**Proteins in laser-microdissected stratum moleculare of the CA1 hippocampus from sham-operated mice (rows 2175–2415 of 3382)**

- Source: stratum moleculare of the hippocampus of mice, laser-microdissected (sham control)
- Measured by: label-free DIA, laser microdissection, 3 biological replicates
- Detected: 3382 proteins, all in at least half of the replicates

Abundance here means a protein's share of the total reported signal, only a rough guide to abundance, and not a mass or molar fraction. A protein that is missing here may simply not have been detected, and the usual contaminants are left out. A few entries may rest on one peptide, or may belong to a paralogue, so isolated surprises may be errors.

Reep2 (Receptor expression-enhancing protein 2) [Q8VCD6]: 32 ppm; Abcf2 (ATP-binding cassette sub-family F member 2) [Q99LE6]: 32 ppm; Adcy2 (Adenylate cyclase type 2) [Q80TL1]: 32 ppm; Nrxn2 (Neurexin-2) [E9Q7X7]: 32 ppm; Map7d2 (MAP7 domain-containing protein 2) [A2AG50]: 32 ppm; Spata2l (Spermatogenesis-associated protein 2-like protein) [Q8BNN1]: 32 ppm; Edf1 (Endothelial differentiation-related factor 1) [Q9JMG1]: 32 ppm; Vps50 (Syndetin) [Q8CI71]: 32 ppm; Rpl19 (Large ribosomal subunit protein eL19) [P84099]: 32 ppm; Kif5b (Kinesin-1 heavy chain) [Q61768]: 32 ppm; Mief1 (Mitochondrial dynamics protein MID51) [Q8BGV8]: 32 ppm; Nln (Neurolysin, mitochondrial) [Q91YP2]: 32 ppm.
Arl1 (ADP-ribosylation factor-like protein 1) [P61211]: 32 ppm; Mars1 (Methionine--tRNA ligase, cytoplasmic) [Q68FL6]: 32 ppm; Tnik (Traf2 and NCK-interacting protein kinase) [P83510]: 32 ppm; Bckdha (2-oxoisovalerate dehydrogenase subunit alpha, mitochondrial) [P50136]: 32 ppm; Plgrkt (Plasminogen receptor (KT)) [Q9D3P8]: 32 ppm; Erp44 (Endoplasmic reticulum resident protein 44) [Q9D1Q6]: 32 ppm; Cul1 (Cullin-1) [Q9WTX6]: 32 ppm; Stt3b (Dolichyl-diphosphooligosaccharide--protein glycosyltransferase subunit STT3B) [Q3TDQ1]: 32 ppm; Mrpl58 (Large ribosomal subunit protein mL62) [Q8R035]: 32 ppm; Tubb6 (Tubulin beta-6 chain) [Q922F4]: 32 ppm; Kcnj3 (G protein-activated inward rectifier potassium channel 1) [P63250]: 32 ppm; Slc6a1 (Sodium- and chloride-dependent GABA transporter 1) [P31648]: 32 ppm.
Tamalin (General receptor for phosphoinositides 1-associated scaffold protein) [Q9JJA9]: 32 ppm; Myo6 (Unconventional myosin-VI) [Q64331]: 31 ppm; Slc2a13 (Proton myo-inositol cotransporter) [Q3UHK1]: 31 ppm; Klhl40 (Kelch-like protein 40) [Q9D783]: 31 ppm; Nhsl2 (NHS-like protein 2) [B1AXH1]: 31 ppm; Fry (Protein furry homolog) [E9Q8I9]: 31 ppm; Sos1 (Son of sevenless homolog 1) [Q62245]: 31 ppm; Pmpca (Mitochondrial-processing peptidase subunit alpha) [Q9DC61]: 31 ppm; Ergic1 (Endoplasmic reticulum-Golgi intermediate compartment protein 1) [Q9DC16]: 31 ppm; Dusp28 (Dual specificity phosphatase 28) [Q8BTR5]: 31 ppm; Acy1 (Aminoacylase-1) [Q99JW2]: 31 ppm; Tceal5 (Transcription elongation factor A protein-like 5) [Q8CCT4]: 31 ppm.
Hmgb1 (High mobility group protein B1) [P63158]: 31 ppm; Csnk1g2/Csnk1g3 (Casein kinase I isoform gamma-2) [Q8BVP5]: 31 ppm; Sec61a1 (Protein transport protein Sec61 subunit alpha isoform 1) [P61620]: 31 ppm; Ssr1 (Translocon-associated protein subunit alpha) [Q9CY50]: 31 ppm; Map7 (Ensconsin) [O88735]: 31 ppm; Snta1 (Alpha-1-syntrophin) [Q61234]: 31 ppm; Vwa5a (von Willebrand factor A domain-containing protein 5A) [Q99KC8]: 30 ppm; Qars1 (Glutamine--tRNA ligase) [Q8BML9]: 30 ppm; Rhog (Rho-related GTP-binding protein RhoG) [P84096]: 30 ppm; Aqp4 (Aquaporin-4) [P55088]: 30 ppm; Rbbp9 (Serine hydrolase RBBP9) [O88851]: 30 ppm; Arfip1 (Arfaptin-1) [G5E8V9]: 30 ppm.
Nploc4 (Nuclear protein localization protein 4 homolog) [P60670]: 30 ppm; Gldc (Glycine dehydrogenase (decarboxylating), mitochondrial) [Q91W43]: 30 ppm; Uba3 (NEDD8-activating enzyme E1 catalytic subunit) [Q8C878]: 30 ppm; Ddx5 (Probable ATP-dependent RNA helicase DDX5) [Q61656]: 30 ppm; Scrg1 (Scrapie-responsive protein 1) [O88745]: 30 ppm; Sco1 (Protein SCO1 homolog, mitochondrial) [Q5SUC9]: 30 ppm; Dmac2l (ATP synthase subunit s, mitochondrial) [Q9CRA7]: 30 ppm; Dbndd2 (Dysbindin domain-containing protein 2) [Q9CRD4]: 30 ppm; Iars1 (Isoleucine--tRNA ligase, cytoplasmic) [Q8BU30]: 30 ppm; Capn5 (Calpain-5) [O08688]: 30 ppm; Mapk8ip3 (C-Jun-amino-terminal kinase-interacting protein 3) [Q9ESN9]: 30 ppm; Ipo4 (Importin-4) [Q8VI75]: 30 ppm.
Ruvbl1 (RuvB-like 1) [P60122]: 30 ppm; Grm3 (Metabotropic glutamate receptor 3) [Q9QYS2]: 30 ppm; Vps53 (Vacuolar protein sorting-associated protein 53 homolog) [Q8CCB4]: 30 ppm; Mmab (Corrinoid adenosyltransferase MMAB) [Q9D273]: 30 ppm; S100a11 (Protein S100-A11) [P50543]: 29 ppm; Hnrnph2 (Heterogeneous nuclear ribonucleoprotein H2) [P70333]: 29 ppm; Hnrnpa1 (Heterogeneous nuclear ribonucleoprotein A1) [P49312]: 29 ppm; Ptprj (Receptor-type tyrosine-protein phosphatase eta) [Q64455]: 29 ppm; Ptk2 (Focal adhesion kinase 1) [P34152]: 29 ppm; Cyp2d11 (Cytochrome P450 2D11) [P24457]: 29 ppm; Gba2 (Non-lysosomal glucosylceramidase) [Q69ZF3]: 29 ppm; Hectd3 (E3 ubiquitin-protein ligase HECTD3) [Q3U487]: 29 ppm.
Eif4g3 (Eukaryotic translation initiation factor 4 gamma 3) [Q80XI3]: 29 ppm; Arsa (Arylsulfatase A) [P50428]: 29 ppm; Cnot1 (CCR4-NOT transcription complex subunit 1) [Q6ZQ08]: 29 ppm; Bzw1 (eIF5-mimic protein 2) [Q9CQC6]: 29 ppm; Ptpn23 (Tyrosine-protein phosphatase non-receptor type 23) [Q6PB44]: 29 ppm; Vwa1 (von Willebrand factor A domain-containing protein 1) [Q8R2Z5]: 29 ppm; Pnkd (Probable thioesterase PNKD) [Q69ZP3]: 29 ppm; Tacc1 (Transforming acidic coiled-coil-containing protein 1) [Q6Y685]: 29 ppm; Gng13 (Guanine nucleotide-binding protein G(I)/G(S)/G(O) subunit gamma-13) [Q9JMF3]: 29 ppm; Sorcs3 (VPS10 domain-containing receptor SorCS3) [Q8VI51]: 29 ppm; Gcdh (Glutaryl-CoA dehydrogenase, mitochondrial) [Q60759]: 29 ppm; Sema4b (Semaphorin-4B) [Q62179]: 29 ppm.
Gnb4 (Guanine nucleotide-binding protein subunit beta-4) [P29387]: 29 ppm; Scn1a (Sodium channel protein type 1 subunit alpha) [A2APX8]: 29 ppm; Lrrc59 (Leucine-rich repeat-containing protein 59) [Q922Q8]: 29 ppm; Ca4 (Carbonic anhydrase 4) [Q64444]: 29 ppm; Ptma (Prothymosin alpha) [P26350]: 29 ppm; Atg7 (Ubiquitin-like modifier-activating enzyme ATG7) [Q9D906]: 29 ppm; Hapln2 (Hyaluronan and proteoglycan link protein 2) [Q9ESM3]: 28 ppm; Fam171b (Protein FAM171B) [Q14CH0]: 28 ppm; Cul2 (Cullin-2) [Q9D4H8]: 28 ppm; Anxa2 (Annexin A2) [P07356]: 28 ppm; Gdpgp1 (GDP-D-glucose phosphorylase 1) [Q3TLS3]: 28 ppm; Sema7a (Semaphorin-7A) [Q9QUR8]: 28 ppm.
Arpp21 (cAMP-regulated phosphoprotein 21) [Q9DCB4]: 28 ppm; Lcp1 (Plastin-2) [Q61233]: 28 ppm; Plcd1 (1-phosphatidylinositol 4,5-bisphosphate phosphodiesterase delta-1) [Q8R3B1]: 28 ppm; Mars2 (Methionine--tRNA ligase, mitochondrial) [Q499X9]: 28 ppm; Eif4a3 (Eukaryotic initiation factor 4A-III) [Q91VC3]: 28 ppm; Mblac2 (Acyl-coenzyme A thioesterase MBLAC2) [Q8BL86]: 28 ppm; Sphkap (A-kinase anchor protein SPHKAP) [Q6NSW3]: 28 ppm; Gns (N-acetylglucosamine-6-sulfatase) [Q8BFR4]: 28 ppm; Gys1 (Glycogen [starch] synthase, muscle) [Q9Z1E4]: 28 ppm; Celf2 (CUGBP Elav-like family member 2) [Q9Z0H4]: 28 ppm; Plcb3 (1-phosphatidylinositol 4,5-bisphosphate phosphodiesterase beta-3) [P51432]: 28 ppm; Hsd17b10 (3-hydroxyacyl-CoA dehydrogenase type-2) [O08756]: 28 ppm.
Dcun1d1 (DCN1-like protein 1) [Q9QZ73]: 28 ppm; Magi1 (Membrane-associated guanylate kinase, WW and PDZ domain-containing protein 1) [Q6RHR9]: 28 ppm; Kif3b (Kinesin-like protein KIF3B) [Q61771]: 28 ppm; Fermt2 (Fermitin family homolog 2) [Q8CIB5]: 28 ppm; Mtmr7 (Phosphatidylinositol-3-phosphate phosphatase MTMR7) [Q9Z2C9]: 28 ppm; Lrfn2 (Leucine-rich repeat and fibronectin type-III domain-containing protein 2) [Q80TG9]: 28 ppm; Prepl (Prolyl endopeptidase-like) [Q8C167]: 28 ppm; Oscp1 (Protein OSCP1) [Q8BHW2]: 28 ppm; Rabgef1 (Rab5 GDP/GTP exchange factor) [Q9JM13]: 28 ppm; Hdac6 (Protein deacetylase HDAC6) [Q9Z2V5]: 28 ppm; Adcy1 (Adenylate cyclase type 1) [O88444]: 27 ppm; Hdgfl3 (Hepatoma-derived growth factor-related protein 3) [Q9JMG7]: 27 ppm.
Mix23 (Protein MIX23) [Q8R3Q6]: 27 ppm; Fubp1 (Far upstream element-binding protein 1) [Q91WJ8]: 27 ppm; Ntng2 (Netrin-G2) [Q8R4F1]: 27 ppm; Rab3ip (Rab-3A-interacting protein) [Q68EF0]: 27 ppm; Ric8a (Chaperone Ric-8A) [Q3TIR3]: 27 ppm; Stom (Stomatin) [P54116]: 27 ppm; Snx1 (Sorting nexin-1) [Q9WV80]: 27 ppm; Dnajb5 (DnaJ homolog subfamily B member 5) [O89114]: 27 ppm; Cluh (Clustered mitochondria protein homolog) [Q5SW19]: 27 ppm; Stmn3 (Stathmin-3) [O70166]: 27 ppm; Ndrg1 (Protein NDRG1) [Q62433]: 27 ppm; Bloc1s2 (Biogenesis of lysosome-related organelles complex 1 subunit 2) [Q9CWG9]: 27 ppm.
Emc7 (Endoplasmic reticulum membrane protein complex subunit 7) [Q9EP72]: 27 ppm; Scamp4 (Secretory carrier-associated membrane protein 4) [Q9JKV5]: 27 ppm; Eea1 (Early endosome antigen 1) [Q8BL66]: 27 ppm; Mtor (Serine/threonine-protein kinase mTOR) [Q9JLN9]: 27 ppm; Fcsk (L-fucose kinase) [Q7TMC8]: 27 ppm; Mrpl21 (Large ribosomal subunit protein bL21m) [Q9D1N9]: 27 ppm; Psmd12 (26S proteasome non-ATPase regulatory subunit 12) [Q9D8W5]: 27 ppm; Iqcb1 (IQ calmodulin-binding motif-containing protein 1) [Q8BP00]: 27 ppm; Smap1 (Stromal membrane-associated protein 1) [Q91VZ6]: 27 ppm; Gstz1 (Maleylacetoacetate isomerase) [Q9WVL0]: 27 ppm; Appl2 (DCC-interacting protein 13-beta) [Q8K3G9]: 27 ppm; Serpina1b (Alpha-1-antitrypsin 1-2) [P22599]: 27 ppm.
Rpl38 (Large ribosomal subunit protein eL38) [Q9JJI8]: 27 ppm; Hdgf (Hepatoma-derived growth factor) [P51859]: 27 ppm; Lsm4 (U6 snRNA-associated Sm-like protein LSm4) [Q9QXA5]: 27 ppm; Mrtfb (Myocardin-related transcription factor B) [P59759]: 27 ppm; Mrps23 (Small ribosomal subunit protein mS23) [Q8VE22]: 27 ppm; Lrrc20 (Leucine-rich repeat-containing protein 20) [Q8CI70]: 27 ppm; Rwdd4 (RWD domain-containing protein 4) [Q9CPR1]: 27 ppm; Aprt (Adenine phosphoribosyltransferase) [P08030]: 27 ppm; Ecpas (Proteasome adapter and scaffold protein ECM29) [Q6PDI5]: 27 ppm; Sidt1 (SID1 transmembrane family member 1) [Q6AXF6]: 27 ppm; Rnf7 (RING-box protein 2) [Q9WTZ1]: 27 ppm; Setd7 (Histone-lysine N-methyltransferase SETD7) [Q8VHL1]: 27 ppm.
Jpt1 (Jupiter microtubule associated homolog 1) [P97825]: 27 ppm; Cacna1c (Voltage-dependent L-type calcium channel subunit alpha-1C) [Q01815]: 27 ppm; Rab11fip5 (Rab11 family-interacting protein 5) [Q8R361]: 26 ppm; Tmub1 (Transmembrane and ubiquitin-like domain-containing protein 1) [Q9JMG3]: 26 ppm; Man2c1 (Alpha-mannosidase 2C1) [Q91W89]: 26 ppm; Agk (Acylglycerol kinase, mitochondrial) [Q9ESW4]: 26 ppm; Uggt1 (UDP-glucose:glycoprotein glucosyltransferase 1) [Q6P5E4]: 26 ppm; Iqsec3 (IQ motif and SEC7 domain-containing protein 3) [Q3TES0]: 26 ppm; Gbe1 (1,4-alpha-glucan-branching enzyme) [Q9D6Y9]: 26 ppm; Mlycd (Malonyl-CoA decarboxylase, mitochondrial) [Q99J39]: 26 ppm; Dctn4 (Dynactin subunit 4) [Q8CBY8]: 26 ppm; Dhx29 (ATP-dependent RNA helicase DHX29) [Q6PGC1]: 26 ppm.
Ccdc6 (Coiled-coil domain-containing protein 6) [D3YZP9]: 26 ppm; Bltp2 (Bridge-like lipid transfer protein family member 2) [Q5SYL3]: 26 ppm; Myg1 (MYG1 exonuclease) [Q9JK81]: 26 ppm; Cdc37 (Hsp90 co-chaperone Cdc37) [Q61081]: 26 ppm; Uap1l1 (UDP-N-acetylhexosamine pyrophosphorylase-like protein 1) [Q3TW96]: 26 ppm; Prpsap1 (Phosphoribosyl pyrophosphate synthase-associated protein 1) [Q9D0M1]: 26 ppm; Usp47 (Ubiquitin carboxyl-terminal hydrolase 47) [Q8BY87]: 26 ppm; C1qtnf4 (Complement C1q tumor necrosis factor-related protein 4) [Q8R066]: 26 ppm; Macrod2 (ADP-ribose glycohydrolase MACROD2) [Q3UYG8]: 26 ppm; Acot11 (Acyl-coenzyme A thioesterase 11) [Q8VHQ9]: 26 ppm; Q8C3W1 (Uncharacterized protein C1orf198 homolog): 26 ppm; Cpsf6 (Cleavage and polyadenylation specificity factor subunit 6) [Q6NVF9]: 25 ppm.
Rps29 (Small ribosomal subunit protein uS14) [P62274]: 25 ppm; Ccdc92 (Coiled-coil domain-containing protein 92) [Q8VDN4]: 25 ppm; Tmem258 (Dolichyl-diphosphooligosaccharide--protein glycosyltransferase subunit TMEM258) [P61166]: 25 ppm; Rnf141 (RING finger protein 141) [Q99MB7]: 25 ppm; Dgki (Diacylglycerol kinase iota) [D3YWQ0]: 25 ppm; Dctn5 (Dynactin subunit 5) [Q9QZB9]: 25 ppm; Il1rap (Interleukin-1 receptor accessory protein) [Q61730]: 25 ppm; Dnajb4 (DnaJ homolog subfamily B member 4) [Q9D832]: 25 ppm; Nudt21 (Cleavage and polyadenylation specificity factor subunit 5) [Q9CQF3]: 25 ppm; Snx6 (Sorting nexin-6) [Q6P8X1]: 25 ppm; Pvalb (Parvalbumin alpha) [P32848]: 25 ppm; Dcc (Netrin receptor DCC) [P70211]: 25 ppm.
Abcb1a (ATP-dependent translocase ABCB1) [P21447]: 25 ppm; Tagln (Transgelin) [P37804]: 25 ppm; Cyp46a1 (Cholesterol 24-hydroxylase) [Q9WVK8]: 25 ppm; Pdlim4 (PDZ and LIM domain protein 4) [P70271]: 25 ppm; Ctps1 (CTP synthase 1) [P70698]: 25 ppm; Mpp3 (MAGUK p55 subfamily member 3) [O88910]: 25 ppm; Rap1gap2 (Rap1 GTPase-activating protein 2) [Q5SVL6]: 25 ppm; Acss1 (Acetyl-coenzyme A synthetase 2-like, mitochondrial) [Q99NB1]: 25 ppm; Elp3 (Elongator complex protein 3) [Q9CZX0]: 25 ppm; Vwa8 (von Willebrand factor A domain-containing protein 8) [Q8CC88]: 25 ppm; Pik3r1 (Phosphatidylinositol 3-kinase regulatory subunit alpha) [P26450]: 25 ppm; Cadm1 (Cell adhesion molecule 1) [Q8R5M8]: 25 ppm.
L2hgdh (L-2-hydroxyglutarate dehydrogenase, mitochondrial) [Q91YP0]: 25 ppm; Diaph1 (Protein diaphanous homolog 1) [O08808]: 25 ppm; Pip5k1a (Phosphatidylinositol 4-phosphate 5-kinase type-1 alpha) [P70182]: 25 ppm; Ppp1r12c (Protein phosphatase 1 regulatory subunit 12C) [Q3UMT1]: 25 ppm; Rars2 (Probable arginine--tRNA ligase, mitochondrial) [Q3U186]: 25 ppm; Eif2b2 (Translation initiation factor eIF2B subunit beta) [Q99LD9]: 25 ppm; Slc12a9 (Solute carrier family 12 member 9) [Q99MR3]: 25 ppm; Rap1b (Ras-related protein Rap-1b) [Q99JI6]: 25 ppm; Rap2c (Ras-related protein Rap-2c) [Q8BU31]: 25 ppm; Ufd1 (Ubiquitin recognition factor in ER-associated degradation protein 1) [P70362]: 25 ppm; Mrpl15 (Large ribosomal subunit protein uL15m) [Q9CPR5]: 25 ppm; Dhrs7 (Dehydrogenase/reductase SDR family member 7) [Q9CXR1]: 25 ppm.
Uchl5 (Ubiquitin carboxyl-terminal hydrolase isozyme L5) [Q9WUP7]: 25 ppm; Slc6a9 (Sodium- and chloride-dependent glycine transporter 1) [P28571]: 25 ppm; Dnajb2 (DnaJ homolog subfamily B member 2) [Q9QYI5]: 24 ppm; Igf1r (Insulin-like growth factor 1 receptor) [Q60751]: 24 ppm; Prrt3 (Proline-rich transmembrane protein 3) [Q6PE13]: 24 ppm; Tmem121b (Transmembrane protein 121B) [Q99MX7]: 24 ppm; Cacybp (Calcyclin-binding protein) [Q9CXW3]: 24 ppm; Agpat1 (1-acyl-sn-glycerol-3-phosphate acyltransferase alpha) [O35083]: 24 ppm; Ctsb (Cathepsin B) [P10605]: 24 ppm; Ttyh1 (Protein tweety homolog 1) [Q9D3A9]: 24 ppm; Dgkd (Diacylglycerol kinase delta) [E9PUQ8]: 24 ppm; Ythdf1 (YTH domain-containing family protein 1) [P59326]: 24 ppm.
Mrpl43 (Large ribosomal subunit protein mL43) [Q99N89]: 24 ppm; Ralgapb (Ral GTPase-activating protein subunit beta) [Q8BQZ4]: 24 ppm; Tmem109 (Voltage-gated monoatomic cation channel TMEM109) [Q3UBX0]: 24 ppm; Mrps7 (Small ribosomal subunit protein uS7m) [Q80X85]: 24 ppm; Tenm2 (Teneurin-2) [Q9WTS5]: 24 ppm; Pgs1 (CDP-diacylglycerol--glycerol-3-phosphate 3-phosphatidyltransferase, mitochondrial) [Q8BHF7]: 24 ppm; Pafah1b3 (Platelet-activating factor acetylhydrolase IB subunit alpha1) [Q61205]: 24 ppm; Lrp1b (Low-density lipoprotein receptor-related protein 1B) [Q9JI18]: 24 ppm; Stk26 (Serine/threonine-protein kinase 26) [Q99JT2]: 24 ppm; Ppif (Peptidyl-prolyl cis-trans isomerase F, mitochondrial) [Q99KR7]: 24 ppm; Hdlbp (Vigilin) [Q8VDJ3]: 24 ppm; Rpl21 (Large ribosomal subunit protein eL21) [O09167]: 24 ppm.
Uqcc1 (Ubiquinol-cytochrome c reductase complex assembly factor 1) [Q9CWU6]: 24 ppm.